## Mus musculus Ppp1r8 (Nuclear inhibitor of protein phosphatase 1) [Q8R3G1]

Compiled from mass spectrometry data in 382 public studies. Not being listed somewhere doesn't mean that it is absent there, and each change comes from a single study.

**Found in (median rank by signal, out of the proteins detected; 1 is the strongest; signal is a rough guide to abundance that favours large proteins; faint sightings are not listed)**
lung tumor | rank 790 of 4400 (1 study)
naive CD8+ T cells | rank 810 of 4700 (2 studies, 720 to 910)
spermatocytes | rank 1200 of 7000 (1 study)
neuroblastoma tumor | rank 1400 of 8200 (2 studies, 1100 to 1600)
somites | rank 1300 of 7500 (1 study)
primary myoblasts | rank 1200 of 6000 (1 study)
anterior presomitic mesoderm | rank 1300 of 7500 (1 study)
posterior presomitic mesoderm | rank 1400 of 7400 (1 study)
retinal progenitor cells | rank 1100 of 4700 (1 study)
late 2-cell embryo | rank 1200 of 5200 (2 studies, 670 to 1700)
blood progenitor cells | rank 1500 of 8300 (1 study)
CGR8 cells | rank 1400 of 6000 (1 study)
pre-B cells | rank 970 of 3000 (2 studies, 760 to 1200)
bone marrow pro/pre-B cells | rank 1200 of 4200 (1 study)
C2C12 cells | rank 1500 of 7200 (1 study)
inhibitory forebrain neurons | rank 1100 of 3800 (1 study)
cytotoxic T cells | rank 1500 of 6600 (5 studies, 1200 to 2000)
spleen B cells | rank 1500 of 5900 (2 studies, 1300 to 1600)
E0771 cells | rank 1500 of 6000 (1 study)
spinal cord stem cell cultures | rank 1400 of 4900 (1 study)
marginal zone B cells | rank 1400 of 4900 (1 study)
splenic marginal zone B cells | rank 1400 of 4900 (1 study)
mammary tumor cells | rank 1100 of 2700 (1 study)
spleen T cells | rank 1200 of 3300 (1 study)
preMegE bone marrow progenitors | rank 1300 of 4200 (1 study)
small cell lung cancer cells | rank 1600 of 5700 (1 study)
CD8+ T cells | rank 1700 of 6500 (14 studies, middle half 1400 to 2100)
cortical cultures | rank 720 of 1100 (1 study)
round spermatids | rank 1700 of 6100 (2 studies, 1700 to 1800)
Neuro-2a cells | rank 1900 of 7200 (2 studies, 1600 to 2200)
Ba/F3 cells | rank 1500 of 4900 (3 studies, 1400 to 1700)
bone marrow inflammatory monocytes | rank 1800 of 6700 (1 study)
calvarial osteoblasts | rank 1500 of 4800 (1 study)
dentate gyrus granule cell layer | rank 1400 of 3700 (1 study)
retina | rank 1500 of 4600 (10 studies, middle half 1300 to 2300)
LM3 cells | rank 1700 of 5800 (1 study)
gastruloids | rank 1600 of 5000 (1 study)
neural stem cells | rank 1400 of 4000 (3 studies, 840 to 1500)
CD4+ T cells | rank 1800 of 6600 (8 studies, middle half 1400 to 2200)
preCFU-E bone marrow progenitors | rank 1500 of 4400 (1 study)
forebrain excitatory neurons | rank 1600 of 4700 (1 study)
pluripotent stem cells | rank 1900 of 7000 (1 study)
AML cells | rank 1800 of 5600 (1 study)
thymus | rank 2100 of 7800 (3 studies, 1300 to 3200)
neural retina | rank 1900 of 6200 (2 studies, 1800 to 2000)
hematopoietic progenitor cells | rank 2000 of 6600 (1 study)
activated B cells | rank 2100 of 7800 (2 studies, 1900 to 2400)
mast cells | rank 2000 of 6600 (1 study)
spermatogonia | rank 1900 of 5900 (2 studies, 1300 to 2500)
NSC-34 cells | rank 2000 of 6300 (1 study)
BV-2 cells | rank 1900 of 6200 (3 studies, 1900 to 3300)
head | rank 1900 of 5800 (1 study)
Pfa1 cells | rank 1600 of 4100 (1 study)
cortical GFP-negative cells | rank 1600 of 3900 (2 studies, 1400 to 1700)
natural killer cells | rank 1700 of 4600 (1 study)
MutuDC cells | rank 2000 of 6400 (1 study)
immortalized bone marrow-derived macrophages | rank 1800 of 5100 (3 studies, 1200 to 2700)
quadriceps muscle | rank 1600 of 4000 (1 study)
T-cell blasts | rank 1600 of 4100 (1 study)
pancreatic epithelial cells | rank 1900 of 5400 (1 study)
Th2 cells | rank 2200 of 7200 (2 studies, 2000 to 2400)
kidney medullary cells | rank 1700 of 4200 (1 study)
Hoxb8 progenitor cells | rank 1800 of 4800 (1 study)
neocortex | rank 1900 of 5100 (1 study)
embryonic fibroblasts | rank 2100 of 5900 (20 studies, middle half 1600 to 2700)
neural progenitor cells | rank 1800 of 4600 (2 studies, 930 to 2700)
ovary | rank 2200 of 6900 (2 studies, 2200 to 2300)
liver sinusoidal endothelial cells | rank 2200 of 6500 (1 study)
IMG microglial cells | rank 2400 of 7700 (2 studies, 1900 to 2900)
lineage-negative bone marrow cells | rank 1700 of 4000 (1 study)
liver-recruited macrophages | rank 1900 of 4600 (1 study)
γδT17 cells | rank 2100 of 6100 (1 study)
CLU177 cells | rank 1800 of 4100 (1 study)
podocytes | rank 2400 of 7400 (1 study)
hippocampal CA pyramidal cell layer | rank 1700 of 3800 (1 study)
muscle stem cells | rank 2200 of 5900 (2 studies, 1300 to 3100)
C2C12 myoblasts | rank 1200 of 1700 (1 study)
embryonic stem cells | rank 2000 of 4900 (26 studies, middle half 1600 to 2300)
cortical neurons (Mus musculus with West Nile virus) | rank 2000 of 4800 (1 study)
brain endothelial cells | rank 2200 of 5500 (3 studies, 2100 to 3100)
embryo | rank 2200 of 5700 (1 study)
testis | rank 2400 of 6600 (6 studies, 1800 to 3600)
RIL-175 cells | rank 1300 of 1900 (1 study)
microglia | rank 2400 of 6300 (7 studies, 1100 to 4400)
cultured microglia | rank 2500 of 7000 (1 study)
embryonic cerebral cortex | rank 2300 of 6200 (2 studies, 1600 to 3100)
iKras PDAC cells | rank 2100 of 5100 (1 study)
embryo head | rank 2600 of 7400 (1 study)
bone marrow monocytes | rank 1900 of 4100 (1 study)
spleen | rank 2700 of 7500 (9 studies, middle half 2200 to 3100)
Hepa 1-6 cells | rank 2400 of 6100 (2 studies, 1800 to 3000)
blastocyst | rank 2100 of 4400 (3 studies, 270 to 2200)
MH22a cells | rank 2500 of 6300 (1 study)
skeletal muscle | rank 1900 of 3700 (2 studies, 1600 to 2200)
T cells | rank 2600 of 6800 (2 studies, 1900 to 3300)
colon epithelial cells | rank 2600 of 6800 (3 studies, 1500 to 3100)
cortical neurons | rank 2400 of 5800 (6 studies, 1900 to 2900)
fibroblasts | rank 2600 of 6400 (2 studies, 1500 to 3700)
mIMCD-3 cells | rank 2300 of 5100 (2 studies, 1600 to 3000)
cerebellum | rank 2600 of 6000 (7 studies, 1400 to 4300)
gonadal white adipocytes | rank 2900 of 7600 (1 study)
bone marrow | rank 2700 of 6200 (3 studies, 1700 to 4700)
liver endothelial cells | rank 2200 of 4100 (1 study)
cerebral cortex | rank 2900 of 7000 (5 studies, 510 to 4300)
B cells | rank 2800 of 6800 (2 studies, 1400 to 4200)
tendon | rank 2100 of 3600 (1 study)
peritoneal macrophages | rank 2900 of 6800 (1 study)
NIH-3T3 cells | rank 2600 of 5700 (5 studies, 2200 to 3200)
B16-F10 cells | rank 3000 of 7400 (1 study)
lymph node T cells | rank 2900 of 7000 (1 study)
spinal cord neural stem cells | rank 2600 of 5400 (1 study)
lung fibroblasts | rank 3000 of 7100 (1 study)
forebrain | rank 3100 of 7600 (1 study)
induced regulatory T cells | rank 2200 of 3800 (1 study)
NCU10K cells | rank 2200 of 3600 (1 study)
AML12 cells | rank 2300 of 4100 (3 studies, 2000 to 4100)
cancer-associated fibroblasts | rank 2700 of 5500 (1 study)
activated splenocytes | rank 2600 of 5000 (1 study)
J774A.1 cells | rank 2800 of 5900 (1 study)
BMA3.1A7 cells | rank 2800 of 5500 (1 study)
activated CD4+ T cells | rank 2500 of 4600 (2 studies, 2000 to 3100)
tenocytes | rank 2900 of 6200 (1 study)
fetal liver HSPCs | rank 2300 of 3800 (1 study)
heart | rank 2600 of 4900 (5 studies, 1100 to 4500)
MIN6 cells | rank 2800 of 5600 (2 studies, 1400 to 4200)
glomerular endothelial cells | rank 2400 of 4000 (1 study)
glomerulus | rank 3000 of 6200 (4 studies, 1500 to 5600)
lung neutrophils | rank 2500 of 4200 (1 study)
immortalized macrophages | rank 2700 of 4900 (1 study)
midbrain | rank 2700 of 5100 (1 study)
glomeruli | rank 3800 of 9700 (1 study)
colon (Mus musculus with Citrobacter rodentium) | rank 2600 of 4700 (1 study)
kidney glomerulus | rank 3600 of 8800 (1 study)
hepatoma cells | rank 3600 of 8600 (1 study)
jejunum | rank 3400 of 7600 (2 studies)
bone marrow neutrophils | rank 2600 of 4200 (1 study)
bone marrow-derived macrophages | rank 3100 of 6300 (3 studies, 1700 to 3200)
GT1-7 cells | rank 2400 of 3700 (1 study)
large intestine | rank 3400 of 7300 (1 study)
reprogrammed hepatocytes | rank 2500 of 3800 (1 study)
RAW264.7 cells | rank 2900 of 5100 (4 studies, 1600 to 3400)
striatum | rank 3400 of 7200 (4 studies, 2800 to 4700)
pericytes | rank 2900 of 5000 (1 study)
primary neurons | rank 3900 of 9200 (1 study)
Th17 cells | rank 3200 of 6000 (1 study)
B16 cells | rank 3100 of 5600 (1 study)
cardiac outflow tract | rank 3300 of 6200 (1 study)
liver | rank 3200 of 6000 (29 studies, middle half 2400 to 4400)
bEnd.3 cells | rank 3100 of 5600 (1 study)
kidney | rank 3500 of 7000 (8 studies, middle half 3200 to 4000)
pancreatic cancer cells | rank 3500 of 7100 (1 study)
LLC cells | rank 3100 of 5500 (1 study)
corpus callosum | rank 2800 of 4500 (1 study)
lung | rank 3400 of 6500 (10 studies, middle half 3100 to 4100)
hippocampus | rank 3600 of 6900 (6 studies, 2700 to 4700)
blood myeloid cells | rank 3300 of 6000 (1 study)
naive CD4+ T cells | rank 2700 of 3800 (3 studies, 1600 to 3000)
pancreatic islets | rank 3700 of 7200 (4 studies, 2200 to 5000)
MEF cells | rank 3100 of 5100 (1 study)
Paneth cells (Mus musculus with Salmonella enterica) | rank 3000 of 4600 (1 study)
N9 microglia | rank 3500 of 6300 (1 study)
brain | rank 3800 of 7400 (13 studies, middle half 3500 to 4800)
diaphragm | rank 3400 of 6100 (1 study)
intestinal organoids | rank 3000 of 4600 (3 studies, 1700 to 3600)
hypothalamus | rank 3700 of 6700 (4 studies, 2300 to 4900)
lung adenocarcinoma cells | rank 3300 of 5500 (1 study)
ileum | rank 3500 of 6100 (1 study)
Paneth cells | rank 3100 of 4600 (1 study)
gonadal adipose tissue | rank 3700 of 6400 (1 study)
colon | rank 4100 of 8200 (4 studies, 2600 to 5900)
forearm bone | rank 3700 of 6400 (1 study)
calvaria | rank 3100 of 4600 (1 study)
proximal colon | rank 3600 of 5900 (1 study)
distal colon | rank 3600 of 6000 (1 study)
cortical astrocytes | rank 3800 of 6500 (1 study)
brown adipose tissue | rank 3700 of 6000 (3 studies, 2800 to 4900)
aorta | rank 3300 of 4800 (1 study)
epididymal white adipose tissue | rank 3900 of 6700 (2 studies, 3300 to 4500)
subcutaneous white adipose tissue | rank 4000 of 7100 (2 studies, 3700 to 4300)
femur | rank 3800 of 6200 (1 study)
hepatocytes | rank 4000 of 7100 (2 studies, 3800 to 4300)
C2C12 myotubes | rank 3600 of 5400 (2 studies, 2600 to 4500)
small intestine | rank 3800 of 6000 (2 studies, 3000 to 4600)
spinal cord macrophages | rank 4600 of 8400 (1 study)
right atrium | rank 3700 of 5500 (1 study)
dorsal root ganglion | rank 4700 of 8800 (2 studies, 4100 to 5300)
left atrium | rank 3800 of 5500 (1 study)
pelvis | rank 4000 of 6100 (1 study)
paw skin | rank 4300 of 6900 (2 studies, 4200 to 4400)
hippocampal neurons | rank 4500 of 7300 (2 studies, 3900 to 5000)
colon epithelium (Mus musculus with Citrobacter rodentium) | rank 4200 of 6300 (1 study)
intestinal epithelial cells | rank 4500 of 7300 (1 study)
pancreas | rank 4600 of 7400 (2 studies, 4100 to 5100)
prefrontal cortex | rank 4200 of 6300 (2 studies, 4100 to 4400)
stomach | rank 4800 of 7700 (2 studies)
astrocytes | rank 4300 of 6200 (1 study)
kidney tubules | rank 4500 of 6600 (1 study)
splenic red pulp macrophages | rank 4500 of 6400 (1 study)
ML-1 cells | rank 4800 of 7000 (1 study)
hippocampal graft (Homo sapiens with Mus musculus) | rank 5100 of 7600 (1 study)
thalamus | rank 5500 of 8800 (1 study)
visceral adipose tissue | rank 5500 of 8700 (1 study)
subcutaneous adipose tissue | rank 5700 of 8700 (1 study)

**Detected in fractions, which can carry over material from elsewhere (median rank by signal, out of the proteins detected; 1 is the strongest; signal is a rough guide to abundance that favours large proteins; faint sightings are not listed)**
C2C12 cells, nucleus | rank 740 of 5800 (1 study)
embryonic stem cells, nuclear extract | rank 610 of 3200 (2 studies, 490 to 740)
early differentiated embryonic stem cells, chromatin | rank 770 of 4200 (1 study)
embryonic stem cells, nucleus | rank 900 of 5400 (2 studies, 630 to 1200)
liver, nucleus | rank 660 of 2800 (1 study)
brain, nucleus | rank 740 of 3100 (1 study)
embryonic stem cells, chromatin | rank 910 of 3500 (3 studies, 680 to 1300)
C2C12 cells, cytoplasm | rank 1400 of 6900 (1 study)
epiblast stem cells, chromatin | rank 1100 of 4000 (1 study)
bone marrow, cytoplasm | rank 2000 of 7300 (1 study)
bone marrow, membranes | rank 2500 of 8900 (1 study)

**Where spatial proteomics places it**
nucleus, non-chromatin | E14TG2a cells

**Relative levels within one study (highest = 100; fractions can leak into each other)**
thymus 100, spleen 81
blastocyst 100, 8-cell embryo 62, morula 56, 4-cell embryo 44, down to late 2-cell embryo 31
microglia 100, BV-2 cells 40, cultured microglia 24
bone marrow 100, spleen 96, small intestine 86, large intestine 75, down to stomach 44
fractions of neural stem cells: nucleus 100, whole 51, cytosol 34

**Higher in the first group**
blastocyst vs full-grown oocyte [blastocysts from C57BL/6J female x PWK/PhJ male mice, cultured in vitro from 8-cell embryos vs full-grown oocytes of C57BL/6J female mice]: quantified only in Blastocyst (n=2)
epiblast-like stem cells (72 h) vs 2iL ground state [mouse E14Tg2a embryonic stem cells]: 1.6× (n=3)
2iL to serum/LIF for 3 days vs 2iL [mouse E14Tg2a embryonic stem cells]: 1.6× (n=3)
lean-mouse adipocyte EVs (ultracentrifugation) vs vehicle [SILAC heavy-labelled mouse MIN6 insulinoma cells]: 1.6× (n=4)
obese-mouse adipocyte EVs (ultracentrifugation) vs vehicle [SILAC heavy-labelled mouse MIN6 insulinoma cells]: 1.6× (n=4)

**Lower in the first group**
activated vs naive [primary B cells from mouse lymph nodes]: 1.6× (n=3)
4 weeks vs 1 week of age [brain of C57BL/6J mice]: 2.1× (n=9)
CD3/CD28 activation for 48 h vs non-stimulated, empty vector [primary CD4+ T cells from mice transduced with an empty vector]: 1.5× (n=4)
CD3/CD28 stimulation for 48 h vs not stimulated, Foxk1 knockout [CD8+ T cells from wild-type mice]: 1.7× (n=4)
wild-type C. rodentium-attached cells (6 dpi) vs uninfected [EpCAM+ colonic epithelial cells sorted from distal colon of C57BL/6 mice]: 1.3× (n=3)
CRM12 C. rodentium-attached cells (6 dpi) vs uninfected [EpCAM+ colonic epithelial cells sorted from distal colon of C57BL/6 mice]: 1.6× (n=3)
C. rodentium-attached vs non-attached cells, CRM12 infection at 6 dpi [EpCAM+ colonic epithelial cells sorted from distal colon of C57BL/6 mice]: 1.5× (n=3)
CYLD-deficient vs wild-type, day 3 of reprogramming [mouse embryonic fibroblasts and early iPSC colonies during reprogramming with Yamanaka factors]: 1.6× (n=3)
cycloheximide (12 h) vs untreated (12 h) [cultured early preimplantation embryos of mice]: quantified only in Control 12 h (n=2)
day 4 neutrophils vs day 0 progenitors, control cells [neutrophils differentiated from mouse Hoxb8 cells for 4 days vs mouse Hoxb8 cell-derived progenitors, before differentiation]: 1.6× (n=3)
4 weeks vs 1 week of age [kidney of C57BL/6J mice]: 2× (n=10)
beta-cell Vps41 knockout vs floxed control [pancreatic islets of female mice]: 1.6× (n=3)
ERK inhibitor (24 h) vs DMSO [primary myoblasts isolated from mouse gastrocnemius muscle and expanded in culture]: 2.4× (n=3)

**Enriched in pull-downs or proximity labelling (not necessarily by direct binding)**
microcystin-LR beads vs empty beads, double knockout cells [microcystin-LR bead pull-downs from mouse embryonic fibroblasts]: 14× (n=3)
BirA*-LSD1 pull-down vs BirA*-NLS, retinoic acid for 66 h [streptavidin pull-downs from mouse embryonic stem cells stably expressing BirA* fusion proteins]: 2.8× (n=4)
wild-type Morc3-3xFLAG rescue pull-down vs untagged control pull-down [anti-FLAG pull-downs from crosslinked chromatin of mouse embryonic stem cells]: quantified only in Morc3 wt rescue (n=3)
anti-ARGLU1 pull-down vs IgG, both dexamethasone-treated [RIME antibody pull-downs from mouse Neuro-2a cells]: 25× (n=2)
PP1γ antibody pull-down vs IgG control [anti-PP1γ immunoprecipitation from testis of adult C57BL/6 mice]: quantified only in PP1γ IP (n=3)

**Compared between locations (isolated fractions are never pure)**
pericentric heterochromatin vs whole nuclei, brain [Mus musculus brain]: 22× lower (n=3)
isolated brain endothelial cells vs full brain tissue [Mus musculus]: 2.5× higher (n=4)
dorsal spinal cord vs dorsal root ganglia [Mus musculus]: 2× lower (n=6)
pericentric heterochromatin vs whole nuclei, liver [Mus musculus liver]: 20× lower (n=3)
lung vs liver, ZT7 [Mus musculus nuclear extract]: 1.8× lower (n=3)
nucleus vs whole cell input [mouse neural stem cells]: 1.9× higher (n=4)
nucleus vs cytosol [mouse neural stem cells]: 2.9× higher (n=4)
outer nuclear layer vs photoreceptor segments, in control mice [Mus musculus]: 15× higher (n=6)
TIS vs parental cell lysate [Mus musculus T-cell blasts]: quantified only in CD4 T cells (n=3)
TIS vs parental cell lysate [Mus musculus T-cell blasts]: quantified only in CD8 T cells (n=3)
exosomes vs parental cell lysate [Mus musculus T-cell blasts]: quantified only in CD8 T cells (n=3)